# ETFB – Electron transfer flavoprotein subunit beta, Macaca mulatta

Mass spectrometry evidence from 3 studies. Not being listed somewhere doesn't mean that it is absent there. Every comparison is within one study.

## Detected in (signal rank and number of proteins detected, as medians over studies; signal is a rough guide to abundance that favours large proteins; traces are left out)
  kidney — no. 51 of 5900 (1 study)
  adrenal gland — no. 69 of 7100 (1 study)
  thymus — no. 100 of 6800 (1 study)
  heart — no. 85 of 3300 (1 study)
  pancreas — no. 120 of 5300 (1 study)
  liver — no. 120 of 4900 (1 study)
  pituitary gland — no. 170 of 7200 (1 study)
  duodenum — no. 180 of 5900 (1 study)
  stomach — no. 200 of 6600 (1 study)
  ovary — no. 180 of 4400 (1 study)
  fallopian tube — no. 220 of 6400 (1 study)
  cecum — no. 240 of 6500 (1 study)
  ileocecum — no. 220 of 5300 (1 study)
  skeletal muscle — no. 170 of 2000 (1 study)
  hypothalamus — no. 330 of 6100 (1 study)
  carotid artery — no. 290 of 4500 (1 study)
  spleen — no. 350 of 6400 (1 study)
  aortic arch — no. 310 of 4800 (1 study)
  thyroid gland — no. 330 of 5000 (1 study)
  lung — no. 370 of 6200 (1 study)
  uterus — no. 340 of 4800 (1 study)
  femoral artery — no. 290 of 3500 (1 study)
  facial skin — no. 290 of 3400 (1 study)
  hippocampus — no. 390 of 5800 (1 study)
  femoral vein — no. 330 of 3300 (1 study)
  supramarginal gyrus — no. 510 of 6200 (1 study)
  superior temporal gyrus — no. 540 of 6000 (1 study)
  frontal pole — no. 650 of 6000 (1 study)
  primary visual cortex — no. 570 of 1200 (1 study)
  entorhinal cortex — no. 600 of 1300 (1 study)
  dorsolateral prefrontal cortex — no. 720 of 1100 (1 study)
  seminal plasma — no. 960 of 1600 (1 study)